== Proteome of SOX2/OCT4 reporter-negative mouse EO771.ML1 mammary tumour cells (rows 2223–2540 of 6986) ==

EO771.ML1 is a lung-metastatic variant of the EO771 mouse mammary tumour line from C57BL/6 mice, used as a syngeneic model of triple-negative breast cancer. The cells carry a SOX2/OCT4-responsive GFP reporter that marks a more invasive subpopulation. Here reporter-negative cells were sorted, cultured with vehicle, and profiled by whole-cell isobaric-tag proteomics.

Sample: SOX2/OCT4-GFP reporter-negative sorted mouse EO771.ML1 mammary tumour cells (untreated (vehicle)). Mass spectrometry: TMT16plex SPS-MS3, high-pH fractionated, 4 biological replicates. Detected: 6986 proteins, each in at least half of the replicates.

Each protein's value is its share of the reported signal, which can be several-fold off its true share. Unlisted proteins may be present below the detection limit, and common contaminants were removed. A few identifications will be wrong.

  Abcc4 – ATP-binding cassette, sub-family C (CFTR/MRP), member 4 | 0.013%
  Dctn3 – Dynactin subunit 3 | 0.013%
  Carm1 – Histone-arginine methyltransferase CARM1 | 0.013%
  Def6 – Differentially expressed in FDCP 6 | 0.013%
  Usp16 – Ubiquitin carboxyl-terminal hydrolase 16 | 0.013%
  Golga1 – Golgin subfamily A member 1 | 0.013%
  Znf330 – Zinc finger protein 330 | 0.013%
  Sec24a – Protein transport protein Sec24A | 0.013%
  Tm9sf2 – Transmembrane 9 superfamily member | 0.013%
  Arl6 – ADP-ribosylation factor-like 6 | 0.013%
  Hsd17b11 – Estradiol 17-beta-dehydrogenase 11 | 0.013%
  Fsaf1 – 40S small subunit processome assembly factor 1 | 0.013%
  Dctn4 – Uncharacterized protein | 0.013%
  Mrps35 – Small ribosomal subunit protein mS35 | 0.013%
  Nfat5 – Nuclear factor of activated T-cells 5 | 0.013%
  Tsfm – Elongation factor Ts, mitochondrial | 0.013%
  Agpat4 – 1-acyl-sn-glycerol-3-phosphate acyltransferase delta | 0.013%
  Cnot9 – CCR4-NOT transcription complex subunit 9 | 0.013%
  Exoc5 – Uncharacterized protein | 0.013%
  1810009A15Rik – Uncharacterized protein C11orf98 homolog | 0.013%
  Colgalt1 – Procollagen galactosyltransferase 1 | 0.013%
  Maoa – Amine oxidase | 0.013%
  Ndc1 – Nucleoporin NDC1 | 0.013%
  Vps29 – Vacuolar protein sorting-associated protein 29 | 0.013%
  Ncor1 – Nuclear receptor corepressor 1 | 0.013%
  Mob4 – MOB-like protein phocein | 0.013%
  Acy1 – Aminoacylase-1 | 0.013%
  Lrpap1 – Low density lipoprotein receptor-related protein associated protein 1 | 0.013%
  Cog4 – Conserved oligomeric Golgi complex subunit 4 | 0.013%
  Drap1 – Dr1-associated corepressor | 0.013%
  Pgrmc2 – Membrane-associated progesterone receptor component 2 | 0.013%
  Cfdp1 – Craniofacial development protein 1 | 0.013%
  Gmds – GDP-mannose 4,6 dehydratase | 0.013%
  Ctps2 – CTP synthase 2 | 0.013%
  Eri1 – 3'-5' exoribonuclease 1 | 0.013%
  Tmed10 – Transmembrane emp24 domain-containing protein 10 | 0.013%
  Bcat1 – Branched-chain-amino-acid aminotransferase | 0.013%
  Get3 – ATPase GET3 | 0.013%
  Upf3b – UPF3 regulator of nonsense transcripts homolog B (yeast) | 0.013%
  Ddx50 – ATP-dependent RNA helicase DDX50 | 0.013%
  Arap1 – Arf-GAP with Rho-GAP domain, ANK repeat and PH domain-containing protein 1 | 0.013%
  Akap13 – A-kinase anchor protein 13 | 0.013%
  Pcf11 – Pre-mRNA cleavage complex 2 protein Pcf11 | 0.013%
  Smc6 – Structural maintenance of chromosomes protein 6 | 0.013%
  Stim1 – Stromal interaction molecule 1 | 0.013%
  Limk2 – LIM domain kinase 2 | 0.013%
  Echs1 – Enoyl-CoA hydratase, mitochondrial | 0.013%
  Smap – Small acidic protein | 0.013%
  Hspbap1 – HSPB1-associated protein 1 | 0.013%
  Ndufa9 – NADH dehydrogenase [ubiquinone] 1 alpha subcomplex subunit 9, mitochondrial | 0.013%
  Ints2 – Uncharacterized protein | 0.013%
  Irgm2 – Immunity-related GTPase family M protein 2 | 0.013%
  Nav3 – Neuron navigator 3 | 0.013%
  Incenp – Inner centromere protein | 0.013%
  Bpnt1 – 3'(2'),5'-bisphosphate nucleotidase 1 | 0.013%
  Gnl2 – Nucleolar GTP-binding protein 2 | 0.013%
  Mecr – Enoyl-[acyl-carrier-protein] reductase, mitochondrial | 0.013%
  Herc1 – HECT and RLD domain-containing E3 ubiquitin protein ligase family member 1 | 0.013%
  Psmb7 – Proteasome subunit beta | 0.013%
  Pafah1b3 – Platelet-activating factor acetylhydrolase IB subunit alpha1 | 0.013%
  Crybg3 – Beta/gamma crystallin domain-containing protein 3 | 0.013%
  Prkca – Protein kinase C | 0.013%
  Mphosph8 – M-phase phosphoprotein 8 | 0.013%
  Stam – Signal transducing adaptor molecule (SH3 domain and ITAM motif) 1, isoform CRA_b | 0.013%
  Mthfd2 – Bifunctional methylenetetrahydrofolate dehydrogenase/cyclohydrolase, mitochondrial | 0.013%
  Sf3b6 – Splicing factor 3B subunit 6 | 0.013%
  Ap3s1 – Adaptor-related protein complex 3, sigma 1 subunit | 0.013%
  Clybl – Citramalyl-CoA lyase, mitochondrial | 0.013%
  Tyw1 – S-adenosyl-L-methionine-dependent tRNA 4-demethylwyosine synthase TYW1 | 0.013%
  Cdk5 – Cyclin-dependent kinase 5 | 0.013%
  Tbc1d9b – TBC1 domain family member 9B | 0.013%
  Lars2 – Leucyl-tRNA synthetase, mitochondrial | 0.013%
  Crat – Carnitine O-acetyltransferase | 0.013%
  Nsdhl – NAD(P) dependent steroid dehydrogenase-like | 0.013%
  Zc3h13 – Zinc finger CCCH domain-containing protein 13 | 0.013%
  Fth1 – Ferritin heavy chain | 0.013%
  Spag7 – Sperm-associated antigen 7 | 0.013%
  Rpl21 – Large ribosomal subunit protein eL21 | 0.013%
  Map4k5 – Mitogen-activated protein kinase kinase kinase kinase 5 | 0.013%
  Ehmt2 – Histone-lysine N-methyltransferase EHMT2 | 0.013%
  Abcb7 – Iron-sulfur clusters transporter ABCB7, mitochondrial | 0.013%
  Mrps30 – Large ribosomal subunit protein mL65 | 0.013%
  Snap47 – Synaptosomal-associated protein 47 | 0.013%
  Phf6 – PHD finger protein 6 | 0.013%
  Ptpn21 – Tyrosine-protein phosphatase non-receptor type | 0.013%
  Nt5c3a – Cytosolic 5'-nucleotidase 3A | 0.013%
  Setdb1 – Histone-lysine N-methyltransferase | 0.013%
  Setd7 – Histone-lysine N-methyltransferase SETD7 | 0.013%
  Dhrs1 – Dehydrogenase/reductase SDR family member 1 | 0.013%
  Ttc4 – Tetratricopeptide repeat protein 4 | 0.013%
  Hdac6 – Protein deacetylase HDAC6 | 0.013%
  Scaf8 – SR-related and CTD-associated factor 8 | 0.013%
  Pcolce – Procollagen C-endopeptidase enhancer protein | 0.012%
  Pdzd8 – PDZ domain-containing protein 8 | 0.012%
  Elp4 – Elongator complex protein 4 | 0.012%
  Abcf3 – ATP-binding cassette sub-family F member 3 | 0.012%
  Dhx35 – DEAH (Asp-Glu-Ala-His) box polypeptide 35 | 0.012%
  Itgav – Integrin alpha-V | 0.012%
  Ubqln1 – Ubiquilin-1 | 0.012%
  Skp1 – S-phase kinase-associated protein 1 | 0.012%
  Cops7a – COP9 signalosome complex subunit 7a | 0.012%
  Blvra – Biliverdin reductase A | 0.012%
  Reps1 – RalBP1-associated Eps domain-containing protein 1 | 0.012%
  Prdx4 – Peroxiredoxin-4 | 0.012%
  Rrm2 – Uncharacterized protein | 0.012%
  Mccc1 – Methylcrotonoyl-CoA carboxylase subunit alpha, mitochondrial | 0.012%
  Gtf3c3 – General transcription factor IIIC, polypeptide 3 | 0.012%
  Smtn – Smoothelin | 0.012%
  Lancl2 – LanC-like protein 2 | 0.012%
  Znf830 – Zinc finger protein 830 | 0.012%
  Nmd3 – 60S ribosomal export protein NMD3 | 0.012%
  Rabep2 – Rab GTPase-binding effector protein 2 | 0.012%
  Rpl36a-ps1 | 0.012%
  Bmp2k – BMP-2-inducible protein kinase | 0.012%
  Sec23a – Protein transport protein SEC23 | 0.012%
  Bub1 – Mitotic checkpoint serine/threonine-protein kinase BUB1 | 0.012%
  Rfc5 – AAA domain-containing protein | 0.012%
  Golm2 – Protein GOLM2 | 0.012%
  Ddhd2 – Triacylglycerol hydrolase DDHD2 | 0.012%
  Filip1l – Filamin A-interacting protein 1-like | 0.012%
  Mrpl58 – Large ribosomal subunit protein mL62 | 0.012%
  Hars2 – Histidine--tRNA ligase, mitochondrial | 0.012%
  Hmga2 – High mobility group protein HMGI-C | 0.012%
  Syap1 – Synapse-associated protein 1 | 0.012%
  Mipep – Mitochondrial intermediate peptidase | 0.012%
  Oas2 – 2'-5'-oligoadenylate synthase 2 | 0.012%
  Tap2 – Uncharacterized protein | 0.012%
  Prpf38b – Pre-mRNA-splicing factor 38B | 0.012%
  Gltp – GLTP domain-containing protein | 0.012%
  Trpv2 – Transient receptor potential cation channel subfamily V member 2 | 0.012%
  Rcn1 – Reticulocalbin-1 | 0.012%
  Dnajc5 – DnaJ (Hsp40) homolog, subfamily C, member 5, isoform CRA_b | 0.012%
  Ap1m1 – AP-1 complex subunit mu-1 | 0.012%
  Glrx3 – Glutaredoxin-3 | 0.012%
  Map1s – Microtubule-associated protein 1S | 0.012%
  Gpx1 – Glutathione peroxidase 1 | 0.012%
  Ncbp3 – Nuclear cap-binding protein subunit 3 | 0.012%
  Morf4l1 – MRG domain-containing protein | 0.012%
  Zbtb8os – Protein archease | 0.012%
  Pbdc1 – Protein PBDC1 | 0.012%
  Znhit6 – Box C/D snoRNA protein 1 | 0.012%
  Magi3 – Membrane associated guanylate kinase, WW and PDZ domain containing 3, isoform CRA_a | 0.012%
  Pyhin1 – Pyrin and HIN domain-containing protein 1 | 0.012%
  Nt5c2 – Cytosolic purine 5'-nucleotidase | 0.012%
  Atp5po – ATP synthase peripheral stalk subunit OSCP, mitochondrial | 0.012%
  Trim47 – E3 ubiquitin-protein ligase TRIM47 | 0.012%
  Nbr1 – Next to BRCA1 gene 1 protein | 0.012%
  Scfd2 – Sec1 family domain-containing protein 2 | 0.012%
  Fbxo38 – F-box only protein 38 | 0.012%
  Zwilch – Protein zwilch homolog | 0.012%
  Pold3 – DNA polymerase delta subunit 3 | 0.012%
  Uri1 – Unconventional prefoldin RPB5 interactor | 0.012%
  Cbx8 – Chromobox protein homolog 8 | 0.012%
  Gpr107 – Uncharacterized protein | 0.012%
  Uvrag – Uncharacterized protein | 0.012%
  Brd7 – Bromodomain-containing protein 7 | 0.012%
  Eefsec – Eukaryotic elongation factor, selenocysteine-tRNA-specific | 0.012%
  Myo10 – Unconventional myosin-X | 0.012%
  Tbc1d4 – TBC1 domain family member 4 | 0.012%
  Ndufs3 – NADH dehydrogenase [ubiquinone] iron-sulfur protein 3, mitochondrial | 0.012%
  Gga2 – ADP-ribosylation factor-binding protein GGA2 | 0.012%
  Hps5 – BLOC-2 complex member HPS5 | 0.012%
  Sh3bgrl – Adapter Sh3bgrl | 0.012%
  Fancd2 – Uncharacterized protein | 0.012%
  Smad2 – Mothers against decapentaplegic homolog 2 | 0.012%
  A430005L14Rik – UPF0688 protein C1orf174 homolog | 0.012%
  Ston1 – Stonin-1 | 0.012%
  Armc6 – Armadillo repeat-containing protein 6 | 0.012%
  Hip1 – Huntingtin-interacting protein 1 | 0.012%
  Insr – Tyrosine-protein kinase receptor | 0.012%
  Scaf4 – SR-related and CTD-associated factor 4 | 0.012%
  Idh2 – Isocitrate dehydrogenase [NADP], mitochondrial | 0.012%
  Leng8 – Leukocyte receptor cluster (LRC) member 8, isoform CRA_a | 0.012%
  Ifi211 – Interferon-activable protein 211 | 0.012%
  Pik3c2a – Phosphatidylinositol 4-phosphate 3-kinase C2 domain-containing subunit alpha | 0.012%
  Ilkap – Integrin-linked kinase-associated serine/threonine phosphatase 2C | 0.012%
  Ptgfrn – MKIAA1436 protein | 0.012%
  Ascc1 – Activating signal cointegrator 1 complex subunit 1 | 0.012%
  Mmp3 – ZnMc domain-containing protein | 0.012%
  Prrc1 – Protein PRRC1 | 0.012%
  Dhx33 – ATP-dependent RNA helicase DHX33 | 0.012%
  Tubgcp2 – Gamma-tubulin complex component | 0.012%
  Ankrd52 – Serine/threonine-protein phosphatase 6 regulatory ankyrin repeat subunit C | 0.012%
  Gsdmd – Gasdermin-D | 0.012%
  Adam9 – Disintegrin and metalloproteinase domain-containing protein 9 | 0.012%
  Srsf9 – Serine/arginine-rich splicing factor 9 | 0.012%
  Il1rap – Interleukin-1 receptor accessory protein | 0.012%
  Crkl – Crk-like protein | 0.012%
  Aspm – Abnormal spindle-like microcephaly-associated protein homolog | 0.012%
  Hspbp1 – Hsp70-binding protein 1 | 0.012%
  Naa10 – N-acetyltransferase ARD1 homolog (S. cerevisiae), isoform CRA_e | 0.012%
  Camk2g – Calcium/calmodulin-dependent protein kinase type II subunit gamma | 0.012%
  Arhgap1 – Uncharacterized protein | 0.012%
  Eloa – Elongin-A | 0.012%
  Ipo11 – Importin-11 | 0.012%
  Crbn – Protein cereblon | 0.012%
  Pik3r4 – Phosphoinositide 3-kinase regulatory subunit 4 | 0.012%
  Pofut2 – Uncharacterized protein | 0.012%
  Chmp5 – Charged multivesicular body protein 5 | 0.012%
  Bax – Bcl2-associated X protein, isoform CRA_b | 0.012%
  Cnnm3 – Metal transporter CNNM3 | 0.012%
  Ivns1abp – Influenza virus NS1A-binding protein homolog | 0.012%
  Sptlc2 – Serine palmitoyltransferase 2 | 0.012%
  Usp28 – Ubiquitin carboxyl-terminal hydrolase 28 | 0.012%
  Unc5b – Netrin receptor UNC5B | 0.012%
  Ergic1 – MKIAA1181 protein | 0.012%
  Cpsf6 – Cleavage and polyadenylation specificity factor subunit 6 | 0.012%
  Dock10 – Dedicator of cytokinesis protein 10 | 0.012%
  Thg1l – Probable tRNA(His) guanylyltransferase | 0.012%
  Pdap1 – PDGFA associated protein 1 | 0.012%
  Rprd1b – Regulation of nuclear pre-mRNA domain-containing protein 1B | 0.012%
  Tab1 – TGF-beta-activated kinase 1 and MAP3K7-binding protein 1 | 0.012%
  Nadk2 – NAD kinase 2, mitochondrial | 0.012%
  Psmd10 – 26S proteasome non-ATPase regulatory subunit 10 | 0.012%
  Mrps26 – Small ribosomal subunit protein mS26 | 0.012%
  Swi5 – DNA repair protein SWI5 homolog | 0.012%
  Uba5 – Ubiquitin-like modifier-activating enzyme 5 | 0.012%
  Mcm3ap – Germinal-center associated nuclear protein | 0.012%
  Pcyt1a – Choline-phosphate cytidylyltransferase A | 0.012%
  E2f4 – Transcription factor E2F4 | 0.012%
  Acbd6 – Acyl-CoA-binding domain-containing protein 6 | 0.012%
  Mga – MAX gene-associated protein | 0.012%
  Ubqln4 – Ubiquilin-4 | 0.012%
  Efhd2 – EF-hand domain-containing protein D2 | 0.012%
  Taok1 – non-specific serine/threonine protein kinase | 0.012%
  Exoc1 – Exocyst complex component 1 | 0.012%
  Msto1 – Protein misato homolog 1 | 0.012%
  Crlf3 – Cytokine receptor-like factor 3 | 0.012%
  Timm50 – Mitochondrial import inner membrane translocase subunit TIM50 | 0.012%
  Spr – Sepiapterin reductase | 0.012%
  Riok1 – Serine/threonine-protein kinase RIO1 | 0.012%
  Vps36 – GLUE N-terminal domain-containing protein | 0.012%
  Mcat – Malonyl-CoA-acyl carrier protein transacylase, mitochondrial | 0.012%
  Rad18 – E3 ubiquitin-protein ligase RAD18 | 0.012%
  Emilin2 – Elastin microfibril interfacer 2 | 0.012%
  Ccz1 – Vacuolar fusion protein CCZ1 homolog | 0.012%
  Tmem59 – Transmembrane protein 59 | 0.012%
  Smad4 – Mothers against decapentaplegic homolog | 0.012%
  Cyld – Ubiquitin carboxyl-terminal hydrolase CYLD | 0.012%
  Nop16 – Nucleolar protein 16 | 0.012%
  Thoc3 – THO complex subunit 3 | 0.012%
  Chm – Rab proteins geranylgeranyltransferase component A | 0.012%
  Wdr44 – WD repeat-containing protein 44 | 0.012%
  Znf280c – Zinc finger protein 280C | 0.012%
  Ndufc2 – NADH dehydrogenase [ubiquinone] 1 subunit C2 | 0.012%
  Fastkd2 – FAST kinase domain-containing protein 2, mitochondrial | 0.012%
  Gga3 – ADP-ribosylation factor-binding protein GGA3 | 0.012%
  Scpep1 – Carboxypeptidase | 0.012%
  Mt1 – Metallothionein-1 | 0.012%
  Sncg – Gamma-synuclein | 0.012%
  Naxe – NAD(P)H-hydrate epimerase | 0.012%
  Pdp1 – [Pyruvate dehydrogenase [acetyl-transferring]]-phosphatase 1, mitochondrial | 0.012%
  Mrpl37 – Large ribosomal subunit protein mL37 | 0.012%
  Mmp14 – Matrix metalloproteinase-14 | 0.012%
  Ciao1 – Probable cytosolic iron-sulfur protein assembly protein CIAO1 | 0.012%
  Nol6 – Nucleolar protein 6 | 0.012%
  Tbl1x – F-box-like/WD repeat-containing protein TBL1X | 0.012%
  Sorbs1 – Sorbin and SH3 domain-containing protein 1 | 0.012%
  Flcn – Folliculin | 0.011%
  Map6 – Microtubule-associated protein 6 | 0.011%
  Ccdc186 – Coiled-coil domain-containing protein 186 | 0.011%
  Lsm4 – U6 snRNA-associated Sm-like protein LSm4 | 0.011%
  Prph – Peripherin | 0.011%
  Dnpep – Uncharacterized protein | 0.011%
  Tango6 – Transport and Golgi organization protein 6 homolog | 0.011%
  Psmd5 – 26S proteasome non-ATPase regulatory subunit 5 | 0.011%
  Noc3l – Nucleolar complex protein 3 homolog | 0.011%
  Cpt2 – Carnitine O-palmitoyltransferase 2, mitochondrial | 0.011%
  Ncoa5 – Nuclear receptor coactivator 5 | 0.011%
  Tbc1d10a – TBC1 domain family, member 10a | 0.011%
  Rps27 – Small ribosomal subunit protein eS27 | 0.011%
  Max – Protein max | 0.011%
  Rbm42 – RNA-binding protein 42 | 0.011%
  Rsrc2 – Arginine/serine-rich coiled-coil protein 2 | 0.011%
  Krt8 – Keratin, type II cytoskeletal 8 | 0.011%
  Gstm1 – Glutathione S-transferase Mu 1 | 0.011%
  Sri – Sorcin | 0.011%
  Eif4e – Uncharacterized protein | 0.011%
  Mrtfa – Myocardin-related transcription factor A | 0.011%
  Ints14 – Integrator complex subunit 14 | 0.011%
  Galk1 – Galactokinase 1 | 0.011%
  Kat7 – Histone acetyltransferase KAT7 | 0.011%
  Smarcd1 – SWI/SNF-related matrix-associated actin-dependent regulator of chromatin subfamily D member 1 | 0.011%
  Rngtt – mRNA-capping enzyme | 0.011%
  Stk24 – Serine/threonine-protein kinase 24 | 0.011%
  Prune2 – Protein prune homolog 2 | 0.011%
  Kif1c – Kinesin-like protein KIF1C | 0.011%
  Ifrd1 – Interferon-related developmental regulator 1 | 0.011%
  Arhgap10 – Rho GTPase-activating protein 10 | 0.011%
  U2af1 – MCG14259, isoform CRA_a | 0.011%
  Abr – Active breakpoint cluster region-related protein | 0.011%
  Ist1 – IST1 homolog | 0.011%
  Coro7 – Coronin-7 | 0.011%
  Tlk2 – Serine/threonine-protein kinase tousled-like 2 | 0.011%
  Gyk – glycerol kinase | 0.011%
  Fer – Tyrosine-protein kinase Fer | 0.011%
  Marcksl1 – MARCKS-related protein | 0.011%
  Ctsa – Carboxypeptidase | 0.011%
  Lamp2 – Uncharacterized protein | 0.011%
  Erlin1 – Erlin-1 | 0.011%
  Cisd1 – CDGSH iron-sulfur domain-containing protein 1 | 0.011%
  Idh3g – Isocitrate dehydrogenase | 0.011%
  Setx – Probable helicase senataxin | 0.011%
  Adi1 – Acireductone dioxygenase | 0.011%
  Rpa2 – Replication protein A2 | 0.011%
  Sap18 – Histone deacetylase complex subunit SAP18 | 0.011%
  Ndufa4 – Cytochrome c oxidase subunit NDUFA4 | 0.011%
  Twf1 – Twinfilin-1 | 0.011%
  Tubb2a – Tubulin beta-2A chain | 0.011%
  Nit2 – Omega-amidase NIT2 | 0.011%
  Tp53 – Cellular tumor antigen p53 | 0.011%
  Ncor2 – Nuclear receptor corepressor 2 | 0.011%
  Dhx58 – ATP-dependent RNA helicase DHX58 | 0.011%
  Trps1 – Trps1 protein | 0.011%
  Polb – DNA polymerase beta | 0.011%
  Mogs – Mannosyl-oligosaccharide glucosidase | 0.011%
  Zmpste24 – CAAX prenyl protease 1 homolog | 0.011%
  Fryl – FRY-like transcription coactivator | 0.011%